Triticum aestivum A0A3B6B623, D-3-phosphoglycerate dehydrogenase

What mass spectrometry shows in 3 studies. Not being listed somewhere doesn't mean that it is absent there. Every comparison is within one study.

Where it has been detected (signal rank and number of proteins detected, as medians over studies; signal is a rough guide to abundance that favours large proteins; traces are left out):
- leaf | #210 of 4100 (1 study)
- root | #330 of 6100 (1 study)
- sourdough bread (microbial community with Triticum aestivum) | #610 of 1800 (1 study)
- yeast bread (Triticum aestivum with Saccharomyces cerevisiae) | #730 of 1400 (1 study)
- sourdough (microbial community with Triticum aestivum) | #1100 of 2500 (1 study)